# SRPK1, SRSF protein kinase 1, Sus scrofa

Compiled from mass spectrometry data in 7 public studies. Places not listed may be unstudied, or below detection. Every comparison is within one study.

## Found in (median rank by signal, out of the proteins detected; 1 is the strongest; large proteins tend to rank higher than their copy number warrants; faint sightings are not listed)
- pancreatic ductal organoids  rank 1400 of 8300 (1 study)
- jejunum  rank 1200 of 3500 (1 study)
- cecum  rank 1500 of 3500 (1 study)
- proximal colon  rank 1800 of 3500 (1 study)
- duodenum  rank 1800 of 3500 (1 study)
- distal colon  rank 1800 of 3200 (1 study)
- peripheral blood mononuclear cells  rank 1800 of 2800 (1 study)
- granulosa cells  rank 2200 of 4300 (1 study)
- anterior pituitary cells  rank 2800 of 6400 (1 study)
- pancreas  rank 3300 of 6500 (2 studies, 3100 to 3400)